**Felis catus STRAP, Serine-threonine kinase receptor-associated protein**

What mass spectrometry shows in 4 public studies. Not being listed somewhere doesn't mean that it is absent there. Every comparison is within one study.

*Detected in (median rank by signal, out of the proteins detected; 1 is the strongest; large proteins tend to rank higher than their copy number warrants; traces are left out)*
brain: no. 450 of 1300 (1 study)
renal cortex: no. 850 of 2600 (1 study)
renal medulla: no. 970 of 2400 (1 study)
oocytes: no. 1300 of 3200 (1 study)
skeletal muscle: no. 1300 of 2100 (1 study)